Integral membrane protein (SCO4474) in Streptomyces coelicolor

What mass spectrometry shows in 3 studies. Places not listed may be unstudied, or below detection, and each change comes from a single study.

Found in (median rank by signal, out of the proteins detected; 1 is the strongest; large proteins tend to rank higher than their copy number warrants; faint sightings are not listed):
• cultured cells	#1100 of 1800 (2 studies, 930 to 1300)

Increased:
• Streptomyces coelicolor colonies grown on SFM agar; strain 2H1I vs wild type: 2.4x (n=3)
• Streptomyces coelicolor colonies grown on SFM agar; strain 8H1B vs wild type: 1.5x (n=3)
• Streptomyces coelicolor colonies grown on SFM agar; strain 9H1A vs wild type: 2.8x (n=3)
• Streptomyces coelicolor colonies grown on SFM agar; strain 9H1B vs wild type: 1.6x (n=3)